Title: Flavobacterium johnsoniae Fjoh_1722 DUF1573 domain-containing protein

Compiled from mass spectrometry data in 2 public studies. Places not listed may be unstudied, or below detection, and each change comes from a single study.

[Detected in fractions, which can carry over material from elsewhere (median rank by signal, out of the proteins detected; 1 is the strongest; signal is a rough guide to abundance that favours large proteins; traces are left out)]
cultured cells, outer membrane | rank 27 of 1800 (1 study)
cultured cells, culture medium | rank 35 of 1200 (1 study)
cultured cells, soluble fraction | rank 500 of 2400 (1 study)